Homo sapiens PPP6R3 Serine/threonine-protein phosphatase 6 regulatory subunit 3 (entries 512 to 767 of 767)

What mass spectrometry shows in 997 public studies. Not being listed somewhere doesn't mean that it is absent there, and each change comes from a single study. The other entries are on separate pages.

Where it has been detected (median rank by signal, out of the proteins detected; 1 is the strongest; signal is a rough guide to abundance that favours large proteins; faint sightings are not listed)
iPSC-derived astrocytes | #2900 of 6800 (4 studies, 1900 to 3800)
monocyte-derived mature dendritic cells (Homo sapiens with Human alphaherpesvirus 1) | #2200 of 3900 (1 study)
ovarian tumor | #3000 of 7300 (3 studies, 2600 to 3100)
epithelial cells | #1900 of 2900 (1 study)
subcutaneous adipose tissue | #2200 of 3900 (1 study)
lung tumor | #2600 of 5700 (4 studies, 1700 to 4600)
CD34+ bone marrow cells | #2300 of 4100 (1 study)
brain microvascular endothelial cells | #2500 of 5100 (4 studies, 2000 to 3300)
double-positive cells | #2700 of 5800 (1 study)
peripheral blood AML blasts | #2600 of 5500 (1 study)
CD8+ CAR-T cells | #2800 of 6400 (1 study)
HFF-1 cells (Homo sapiens with Human betaherpesvirus 5) | #2500 of 5100 (1 study)
adipose tissue mast cells | #2000 of 3000 (1 study)
iPSC-derived podocytes | #2100 of 3400 (1 study)
organotypic epidermis | #2900 of 6700 (1 study)
skull bone marrow | #2400 of 4300 (1 study)
coronary artery smooth muscle cells | #2200 of 3800 (1 study)
CD8+ T cell clones | #1900 of 2800 (1 study)
pancreas | #2900 of 6300 (2 studies)
monocytes | #2000 of 3000 (1 study)
HGEK-16 gingival keratinocytes | #2000 of 3100 (1 study)
HGEK-16 gingival keratinocytes (Homo sapiens with Aggregatibacter actinomycetemcomitans) | #2100 of 3300 (1 study)
HMEC-1 cells | #2100 of 3300 (1 study)
HGEK-16 gingival keratinocytes (Homo sapiens with Aggregatibacter aphrophilus) | #2100 of 3300 (1 study)
AML blasts | #2800 of 5800 (2 studies, 2600 to 3000)
myotubes | #2500 of 4800 (1 study)
frontal lobe | #2000 of 3000 (1 study)
right atrium | #2700 of 5200 (2 studies, 2600 to 2700)
pericytes | #3000 of 6500 (1 study)
HCT-15 cells | #2800 of 5900 (2 studies, 2600 to 3000)
medulloblastoma tumor | #3400 of 8300 (1 study)
CD4+ CAR-T cells | #2600 of 5100 (1 study)
vertebra bone marrow | #2700 of 5400 (1 study)
vertebra | #2800 of 5700 (1 study)
QH cells | #2200 of 3500 (1 study)
macrophages | #2300 of 3900 (1 study)
prostate cancer organoids | #3100 of 7100 (1 study)
AMO-1 cells | #2700 of 5300 (1 study)
microglia | #3200 of 7200 (1 study)
peripheral blood leukemia cells | #2800 of 5600 (3 studies, 2500 to 2900)
jejunal enterocytes | #2900 of 6200 (1 study)
intestinal organoid monolayers (Homo sapiens with microbial community) | #3000 of 6300 (1 study)
tonsil | #2700 of 5000 (1 study)
blood neutrophils | #2400 of 4000 (6 studies, 750 to 2600)
cytotrophoblast progenitor cells | #2000 of 2900 (1 study)
pheochromocytoma cells | #2300 of 3600 (1 study)
pancreatic tumor | #3400 of 8200 (2 studies, 2800 to 4100)
pancreatic neuroendocrine neoplasm | #3200 of 7000 (1 study)
left atrium | #2800 of 5300 (1 study)
iPSC-derived dopaminergic neurons | #3600 of 8800 (1 study)
transplanted colon organoids | #2600 of 4700 (1 study)
HD-MB03 cells | #2500 of 4300 (2 studies, 2000 to 3000)
dermal fibroblasts | #2900 of 5800 (6 studies, 1600 to 3500)
LGG275 astrocytoma cells | #2800 of 5300 (1 study)
astrocytes (Homo sapiens with Severe acute respiratory syndrome coronavirus 2) | #2900 of 5600 (1 study)
germinal vesicle oocytes | #3000 of 6000 (1 study)
urothelial tumor cells | #2400 of 3700 (1 study)
DKFZ-BT40 cells | #2900 of 5600 (1 study)
bone marrow mesenchymal progenitor cells | #2300 of 3500 (1 study)
iPSC-derived cardioids | #2600 of 4600 (1 study)
midbrain organoids | #2600 of 4400 (2 studies, 1700 to 3400)
diffuse intrinsic pontine glioma cells | #2500 of 4100 (1 study)
Tig120 fibroblasts | #2300 of 3500 (1 study)
colorectal tumor | #3100 of 6100 (3 studies, 2500 to 3400)
fibroblasts | #3200 of 6800 (5 studies, 1200 to 3500)
H4 neuroglioma cells | #2300 of 3500 (1 study)
astrocytes (Homo sapiens with Human immunodeficiency virus 1 with Severe acute respiratory syndrome coronavirus 2) | #3000 of 5600 (1 study)
neurons | #3000 of 5800 (1 study)
hippocampal graft (Homo sapiens with Mus musculus) | #3500 of 7600 (1 study)
Expi293F cells | #2300 of 3400 (1 study)
OE19 cells | #2300 of 3200 (1 study)
cerebellum | #2400 of 3800 (1 study)
DKFZ-BT66 cells | #3000 of 5700 (1 study)
PEER cells | #2300 of 3400 (1 study)
mature monocyte-derived dendritic cells (Homo sapiens with human herpesvirus 1) | #2500 of 3800 (1 study)
iPSC-derived endothelial cells | #3300 of 6700 (1 study)
HepAD38 cells | #2700 of 4400 (1 study)
esophagus | #3100 of 5800 (3 studies, 1200 to 3700)
valve interstitial cells | #3600 of 7600 (1 study)
keratinocytes | #2600 of 4100 (4 studies, 1600 to 3300)
exocrine pancreas parenchyma | #3200 of 5900 (1 study)
adrenal gland | #3400 of 6900 (2 studies, 3200 to 3700)
patient-derived tumoroids | #3400 of 6600 (1 study)
C-28/I2 cells | #2600 of 3800 (1 study)
choroid plexus organoids | #3300 of 6300 (1 study)
2-cell embryo | #3300 of 6100 (1 study)
ChiPS4 cells | #2600 of 3900 (1 study)
RCC4 cells | #3300 of 6300 (1 study)
astrocytes | #3100 of 5600 (1 study)
colorectal adenoma | #3000 of 5200 (2 studies, 3000 to 3100)
left ventricle | #3000 of 5000 (5 studies, 2300 to 3900)
SK-N-SH cells (Homo sapiens with Severe acute respiratory syndrome coronavirus 2) | #2900 of 4600 (1 study)
liver | #3000 of 5000 (8 studies, middle half 2900 to 3200)
thyroid gland | #2700 of 4000 (1 study)
umbilical vein endothelial cells | #3300 of 5900 (3 studies, 2200 to 3500)
induced hepatocytes | #3300 of 5900 (1 study)
MD55A3 cells | #3800 of 7700 (1 study)
occipital artery | #2800 of 4200 (1 study)
kidney cortex | #3400 of 6200 (1 study)
kidney | #3200 of 5400 (2 studies, 3000 to 3400)
pelvis bone marrow | #3300 of 5500 (1 study)
pancreatic stroma | #3200 of 5300 (1 study)
aortic smooth muscle cells | #3200 of 5300 (1 study)
craniopharyngioma | #3200 of 5300 (1 study)
cardiac organoids | #3600 of 6600 (1 study)
substantia nigra | #3300 of 5200 (1 study)
coronary artery endothelial cells | #3200 of 4800 (1 study)
OV231 cells | #3900 of 7200 (1 study)
kidney tubulointerstitium | #3800 of 6800 (1 study)
urinary bladder | #3100 of 4600 (1 study)
skull | #3300 of 5100 (1 study)
brain | #3500 of 5700 (2 studies, 3300 to 3700)
soleus muscle | #3600 of 5800 (1 study)
N/TERT-1 keratinocytes | #3900 of 6900 (1 study)
iPSC-derived midbrain dopaminergic neurons | #3900 of 6800 (2 studies, 3400 to 4400)
liver spheroids | #3700 of 5900 (1 study)
cerebral cortex | #3800 of 6200 (2 studies, 3200 to 4500)
skin organoid epidermis | #4100 of 7100 (1 study)
gingival fibroblasts (Homo sapiens with Human alphaherpesvirus 1) | #3500 of 5200 (1 study)
prefrontal cortex | #4700 of 8500 (1 study)
PEO1 cells | #4200 of 6300 (1 study)
breast | #4300 of 6600 (2 studies, 3500 to 5100)

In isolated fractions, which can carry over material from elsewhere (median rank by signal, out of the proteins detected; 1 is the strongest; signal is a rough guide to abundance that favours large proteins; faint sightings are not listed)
T128 cells, cell surface | #89 of 2800 (1 study)
fibroblasts, cytosol (Homo sapiens with Murine respirovirus) | #390 of 5900 (1 study)
fibroblasts, cytosol | #420 of 6100 (1 study)
MDS-L cells, nucleus | #300 of 2400 (1 study)
OVCAR-8 cells, cell surface | #230 of 1300 (1 study)
SHEP21N cells, membranes | #480 of 3200 (1 study)
Huh7 cells, cytoplasm | #670 of 5700 (1 study)
naive pluripotent stem cells, chromatin | #980 of 5600 (1 study)
MCF-7 cells, extracellular vesicles | #580 of 2000 (1 study)
MDA-MB-231 cells, sheddome supernatant | #610 of 2100 (1 study)
MDA-MB-231 cells, cytosol | #990 of 4200 (1 study)
HEK293 cells, cytosol | #970 of 3500 (1 study)
K562 cells, NP-40-soluble fraction | #1200 of 5400 (1 study)
Jurkat cells, extracellular vesicles | #1300 of 4600 (1 study)
iPSC-derived cardiac fibroblast matrix, decellularized extracellular matrix | #1600 of 5700 (1 study)
IMR-90 cells, soluble fraction | #1800 of 7100 (1 study)
LS1034 cells, culture medium | #1600 of 5700 (1 study)

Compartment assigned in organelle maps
cytosol | U2OS cells, Flp-In 293 cells, SGBS preadipocytes, iPSC-CMs, CFBE41o- cells, A549 cells

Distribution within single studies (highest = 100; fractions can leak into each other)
KG-1a cells 100, Mono-Mac-6 cells 65, KG-1 cells 65, OCI-AML3 cells 60, down to PL-21 cells 30
MOLT-13 cells 100, RPMI-8402 cells 85, MOLT-14 cells 77, NALM-16 cells 64, down to COG-LL-394h cells 30
TT cells 100, COR-L24 cells 95, SU.86.86 cells 56, KYSE-270 cells 49
embryonic stem cells 100, 2102Ep cells 27, foreskin fibroblasts 12
Hep3B cells 100, SNU-387 cells 94, Huh7 cells 79, PLC/PRF/5 cells 61, down to HepG2 cells 39
NCI-H1975 cells 100, MCF7 cells 63, BLM cells 57, LPS141 cells 55, down to NCI-H2030 cells 26
SW1990 cells 100, PANC-1 cells 82, AsPC-1 cells 72, HPAC cells 70, down to MIA PaCa-2 cells 50
NIH:OVCAR-3 cells 100, A2780 cells 85, IGROV1 cells 82, CaOV3 cells 74, down to OVSAHO cells 47
bone marrow reticulocytes 100, reticulocytes 62, red blood cells 34
fractions of neural stem cells: cytosol 100, whole 94, nucleus 38
fractions of HEK293T cells: whole 100, microsomes 76, REEP5-positive ER membrane vesicles 53
fractions of HEK293T cells: whole 100, microsomes 82, SEC61b-positive ER membrane vesicles 38

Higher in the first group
EBV infection (4 days) vs uninfected — primary B cells isolated from human peripheral blood and cultured — 1.5-fold (n=3)
EBV infection (7 days) vs uninfected — primary B cells isolated from human peripheral blood and cultured — 1.4-fold (n=3)
EBV infection (14 days) vs uninfected — primary B cells isolated from human peripheral blood and cultured — 1.5-fold (n=3)
EBV infection (28 days) vs uninfected — primary B cells isolated from human peripheral blood and cultured — 1.5-fold (n=3)
bone marrow (immature) reticulocytes vs circulating reticulocytes — human bone marrow reticulocytes vs human circulating reticulocytes isolated from peripheral blood — 1.6-fold (n=4)
triple-negative breast tumor vs matched adjacent non-tumor tissue — surgically resected breast tissue from patients with triple-negative breast cancer — 1.5-fold (n=9)
BT-549 triple-negative breast cancer cells vs non-tumorigenic MCF-10A cells — human BT-549 breast cancer cells vs human MCF-10A breast epithelial cells — 1.6-fold (n=9)
SARS-CoV-2 infection (24 h) vs mock — human Calu-3 cells — 1.3-fold (n=3)
24 h after BCR stimulation vs before stimulation — primary chronic lymphocytic leukemia B cells from peripheral blood of patients, cultured ex vivo — 1.6-fold (n=6)
48 h after BCR stimulation vs before stimulation — primary chronic lymphocytic leukemia B cells from peripheral blood of patients, cultured ex vivo — 1.8-fold (n=6)
96 h after BCR stimulation vs before stimulation — primary chronic lymphocytic leukemia B cells from peripheral blood of patients, cultured ex vivo — 1.9-fold (n=6)
iPSC 201B7 vs parental dermal fibroblasts — human induced pluripotent stem cells 201B7 vs human dermal fibroblasts HDF1388 in culture — 2-fold (n=3)
JC polyomavirus infection (day 21) vs mock infection — small extracellular vesicles from the supernatant of human iPSC-derived astrocytes — quantified only in JCPyV D21 (n=4)
TNFα and IL-1β stimulation (14 days) vs unstimulated — small extracellular vesicles from the supernatant of human iPSC-derived astrocytes — 1.6-fold (n=5)
ATP6V1E1 knockdown vs non-targeting control — lysosomes isolated by Lyso-IP from human K562 CRISPRi cells (total lysosomal extract) — 1.4-fold (n=3)
hepatocellular carcinoma tumor vs adjacent non-tumor tissue — liver tissue from patients with hepatocellular carcinoma — 1.7-fold (n=124)
large cell neuroendocrine carcinoma vs adenocarcinoma — early-stage non-small cell lung cancer tumours — 1.4-fold (n=10)
MDA-MB-231 triple-negative breast cancer cells vs non-tumorigenic MCF-10A cells — human MDA-MB-231 breast cancer cells vs human MCF-10A breast epithelial cells — 3.7-fold (n=9)

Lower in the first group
PRDX6 knockdown vs control siRNA — human A549 lung carcinoma cells — 3-fold (n=3)
PRDX6 knockdown vs control siRNA, both with 4 Gy ionizing radiation — human A549 lung carcinoma cells — 2.7-fold (n=3)
osteogenic induction for 14 days vs growth medium (day 0), mock control cells — human ASC/TERT1 adipose-derived mesenchymal stem cells carrying an empty vector — 1.5-fold (n=3)
cortical organoids (IDMA medium) vs undifferentiated iPSCs — 10-week cortical organoids differentiated from human induced pluripotent stem cells vs human induced pluripotent stem cells (UCLiOO017-A-1 line) — 2.3-fold (n=3)
cortical organoids (BrainPhys medium) vs undifferentiated iPSCs — 10-week cortical organoids differentiated from human induced pluripotent stem cells vs human induced pluripotent stem cells (UCLiOO017-A-1 line) — 2.1-fold (n=3)
30 days of differentiation vs undifferentiated stem cells — human neocortex-derived neuroepithelial stem cell cultures — 2-fold (n=3)
60 days of differentiation vs undifferentiated stem cells — human neocortex-derived neuroepithelial stem cell cultures — 3-fold (n=3)
90 days of differentiation vs undifferentiated stem cells — human neocortex-derived neuroepithelial stem cell cultures — 3.8-fold (n=3)
120 days of differentiation vs undifferentiated stem cells — human neocortex-derived neuroepithelial stem cell cultures — 2.3-fold (n=2)
embryoid bodies vs iPSCs — embryoid bodies differentiated from human hi12 iPSCs vs human hi12 induced pluripotent stem cells — 1.4-fold (n=3)
MG132 vs DMSO in cysteine-free medium — human HEK293T cells — 1.7-fold (n=4)
day 12 of hepatogenic differentiation vs day 0 undifferentiated — human induced pluripotent stem cells undergoing hepatogenic differentiation — 2-fold (n=4)
day 12 of HC3X differentiation vs day 0 undifferentiated — human induced pluripotent stem cells undergoing hepatogenic differentiation — 2.4-fold (n=4)
day 20 of HC3X differentiation vs day 0 undifferentiated — human induced pluripotent stem cells undergoing hepatogenic differentiation — 2.2-fold (n=4)
narciclasine (24 h) vs DMSO — human HMC3 microglial cells — 1.6-fold (n=3)
day 7 vs day 0 of differentiation — human imBMEP-A immortalized bone marrow erythroid progenitor cells — 2.5-fold (n=8)
induced hepatocytes vs iPSCs, both control — induced hepatocytes differentiated from human iPSCs in culture vs human induced pluripotent stem cells — 1.6-fold (n=5)
Ngn2-induced neurons (18 days) vs hiPSCs — human hiPSC-derived Ngn2-induced neurons vs human hiPSCs — 1.8-fold (n=2)
day 8 vs day 0 of neuronal differentiation — H9 human embryonic stem cells differentiating into induced neurons by NGN2 induction — 1.7-fold (n=2)
day 10 vs day 0 of neuronal differentiation — H9 human embryonic stem cells differentiating into induced neurons by NGN2 induction — 1.7-fold (n=2)
day 12 vs day 0 of neuronal differentiation — H9 human embryonic stem cells differentiating into induced neurons by NGN2 induction — 1.4-fold (n=2)
9 days of differentiation vs undifferentiated iPSCs — human iPSC-derived NGN2-induced glial-free excitatory neurons (igNeurons) differentiated from iPSCs — 3.4-fold (n=3)
day 40 neurons vs undifferentiated iPSCs — human iPSC-derived NGN2-induced glial-free excitatory neurons (igNeurons) differentiated from iPSCs — 5.2-fold (n=3)
day 7 of neuronal induction vs undifferentiated iPSCs — human iPSC-derived cells carrying doxycycline-inducible NGN2, cultured feeder-free — 1.5-fold (n=3)
day 14 of neuronal induction vs undifferentiated iPSCs — human iPSC-derived cells carrying doxycycline-inducible NGN2, cultured feeder-free — 2-fold (n=3)
day 7 of neuronal differentiation vs undifferentiated iPSCs — human KOLF2.1J iPSCs differentiated into neurons in culture — 1.9-fold (n=5)
day 10 of neuronal differentiation vs undifferentiated iPSCs — human KOLF2.1J iPSCs differentiated into neurons in culture — 1.9-fold (n=5)
day 14 of neuronal differentiation vs undifferentiated iPSCs — human KOLF2.1J iPSCs differentiated into neurons in culture — 2.2-fold (n=5)
day 21 of neuronal differentiation vs undifferentiated iPSCs — human KOLF2.1J iPSCs differentiated into neurons in culture — 2.2-fold (n=5)
day 28 of neuronal differentiation vs undifferentiated iPSCs — human KOLF2.1J iPSCs differentiated into neurons in culture — 2.5-fold (n=5)
day 4 of differentiation vs day 0 iPSCs — human Ff-I01 iPSCs differentiated into hepatocyte-like cells in 2D culture — 1.4-fold (n=2)
day 7 of differentiation vs day 0 iPSCs — human Ff-I01 iPSCs differentiated into hepatocyte-like cells in 2D culture — 2.7-fold (n=3)
day 9 of differentiation vs day 0 iPSCs — human Ff-I01 iPSCs differentiated into hepatocyte-like cells in 2D culture — 2.4-fold (n=3)
day 11 of differentiation vs day 0 iPSCs — human Ff-I01 iPSCs differentiated into hepatocyte-like cells in 2D culture — 2.5-fold (n=3); this study has 3 more such comparisons
chronic BRAF-inhibitor resistant vs parental, both DMSO-treated — human K029A melanoma cells — 1.5-fold (n=3)
wild-type CXCR4 overexpression vs control — human MDA-MB-231 breast cancer cells — 1.5-fold (n=3)
doxycycline-induced EWSR1-FLI1 knockdown vs untreated — human MHH-ES-1 Ewing sarcoma cells with doxycycline-inducible EWSR1-FLI1 shRNA — 3.3-fold (n=3)
500 nM brequinar (7 days) vs DMSO — human PaTu-8902 pancreatic cancer cells — 1.4-fold (n=3)
5 uM brequinar (24 h) vs DMSO — human PaTu-8988T pancreatic cancer cells — 1.4-fold (n=3)
doxycycline-induced EWSR1-FLI1 knockdown vs untreated — human RD-ES Ewing sarcoma cells with doxycycline-inducible EWSR1-FLI1 shRNA — 2.1-fold (n=3)
erythrocytes vs circulating reticulocytes — human erythrocytes isolated from peripheral blood vs human circulating reticulocytes isolated from peripheral blood — 1.7-fold (n=4)
10 µM TBBPA vs DMSO (8 days) — in vitro differentiated human SGBS adipocytes — 1.6-fold (n=4)
retinoic acid (7 days) vs vehicle — human SH-SY5Y neuroblastoma cells — 1.8-fold (n=3)
oxaliplatin vs untreated, both with OGT knockdown — human SW620 colorectal cancer cells — 4-fold (n=3)

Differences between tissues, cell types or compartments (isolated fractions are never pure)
cancer-associated fibroblasts vs cancer cell lines — Homo sapiens — 2.1-fold lower (n=3)
nucleus vs cytosol, resting cells — Homo sapiens CD4+ T cells — 3.9-fold lower (n=3)
membrane/organelle fraction vs cytosol, resting cells — Homo sapiens CD4+ T cells — 2.5-fold lower (n=3)
cultured fibroblasts vs cultured keratinocytes — Homo sapiens — 3.3-fold higher (n=5)
embryonic stem cells vs foreskin fibroblasts — Homo sapiens — 7.3-fold higher (n=3)
foreskin fibroblasts vs H9 embryonic stem cells — Homo sapiens — 1.5-fold lower (n=3)
foreskin fibroblasts vs HS980 embryonic stem cells — Homo sapiens — 1.3-fold lower (n=3)
nuclear fraction vs cytoplasmic fraction — Homo sapiens HEK293F cells — 2.6-fold lower (n=4)
microsomes vs cell lysate — human HEK293T cells expressing cleavable epitope-tagged REEP5 — 1.4-fold lower (n=3)
hepatic stellate cells vs hepatocytes — Homo sapiens — 5.9-fold higher (n=3)
HUVECs vs iPSCs — Homo sapiens — 2.2-fold lower (n=3)
KURAMOCHI vs NIHOVCAR3 cells — Homo sapiens — 1.8-fold lower (n=6)
liver sinusoidal endothelial cells vs hepatocytes — Homo sapiens — 6.2-fold higher (n=3)
nucleus vs whole cell input — human neural stem cells — 2.3-fold lower (n=4)
nucleus vs cytosol — human neural stem cells — 2.7-fold lower (n=4)
hSYN1::dTomato+ neurons vs SOX2::EGFP+ progenitors at day 40 — Homo sapiens — 1.7-fold lower (n=3)
hSYN1::dTomato+ neurons vs SOX2::EGFP+ progenitors at day 60 — Homo sapiens — 1.3-fold lower (n=3)
hSYN1::dTomato+ neurons vs SOX2::EGFP+ progenitors at day 90 — Homo sapiens — 1.5-fold lower (n=3)
hSYN1::dTomato+ neurons vs SOX2::EGFP+ progenitors at day 120 — Homo sapiens — 1.3-fold lower (n=3)
skull vs pelvis — Homo sapiens — 1.9-fold lower (n=15)

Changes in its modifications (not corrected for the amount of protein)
S524 phosphorylation (Q5H9R7): CT45 siRNA vs control siRNA, untreated — human 59M ovarian cancer cells — 1.7-fold higher (n=4)
S524 phosphorylation (Q5H9R7): CT45 siRNA vs control siRNA, carboplatin — human 59M ovarian cancer cells — 2.6-fold higher (n=4)
S525 phosphorylation (Q5H9R7): MRTX1257 (72 h) vs DMSO — human SW837 colorectal cancer cells — 1.3-fold lower (n=4)
S579 phosphorylation (Q5H9R7): 30 min anti-IgM stimulation vs unstimulated, both with DMSO solvent — human BL-2 Burkitt lymphoma cells — 1.3-fold higher (n=2)
S579 phosphorylation (Q5H9R7): cisplatin for 24 h vs untreated, V5 control cells — human OVCAR5 ovarian cancer cells — 2.5-fold lower (n=4)
S579 phosphorylation (Q5H9R7): cisplatin for 24 h vs untreated, V5-CT45 cells — human OVCAR5 ovarian cancer cells — 2.9-fold lower (n=4)
S579 phosphorylation (Q5H9R7): okadaic acid vs untreated — human retinal pigment epithelial cells — 2.2-fold higher (n=3)
S579 phosphorylation (Q5H9R7): LB-100 (4 µM, 12 h) vs untreated — human SW-480 colorectal adenocarcinoma cells — 5.3-fold higher (n=4)
S579 phosphorylation (Q5H9R7): 10 µM ALGERNON (72 h) vs untreated — human U251 glioblastoma cells — 1.6-fold higher (n=4)
S617 phosphorylation (Q5H9R7): 2 µM rosiglitazone vs solvent control — differentiated human SGBS adipocytes at day 12 — 6.9-fold higher (n=4)
S617 phosphorylation (Q5H9R7): MRTX1257 (72 h) vs DMSO — human SW837 colorectal cancer cells — 2.7-fold lower (n=4)
S651 phosphorylation (Q5H9R7): MRTX1257 (24 h) vs DMSO — human MIA PaCa-2 pancreatic cancer cells — 1.8-fold higher (n=4)
S651 phosphorylation (Q5H9R7): vvDD-IL2 vaccinia virus infection vs mock — human PANC-1 pancreatic carcinoma cells — 1.8-fold lower (n=4)
S825 phosphorylation (Q5H9R7): cisplatin for 24 h vs untreated, V5-CT45 cells — human OVCAR5 ovarian cancer cells — 1.7-fold lower (n=4)
S825 phosphorylation (Q5H9R7): TNF plus Smac mimetic plus IDN-6556 vs TNF plus Smac mimetic (3 h) — human U937 cells (control clones) — 4.4-fold lower (n=7)
S853 phosphorylation (Q5H9R7): MRTX1257 (24 h) vs DMSO — human MIA PaCa-2 pancreatic cancer cells — 1.4-fold lower (n=4)
S853 phosphorylation (Q5H9R7): LB-100 (4 µM, 12 h) vs untreated — human SW-480 colorectal adenocarcinoma cells — 1.7-fold higher (n=4)
T631 phosphorylation (Q5H9R7): MRTX1257 (24 h) vs DMSO — human NCI-H358 lung cancer cells — 2.1-fold higher (n=4)
T631 phosphorylation (Q5H9R7): SCF (30 min) vs untreated — human skin-derived mast cells cultured from skin — 2.7-fold higher (n=3)
T631 phosphorylation (Q5H9R7): SCF (30 min) vs untreated — human skin-derived mast cells cultured from foreskin tissue — 2.7-fold higher (n=3)
T649 phosphorylation (Q5H9R7): vvDD-IL2 vaccinia virus infection vs mock — human PANC-1 pancreatic carcinoma cells — 1.9-fold lower (n=4)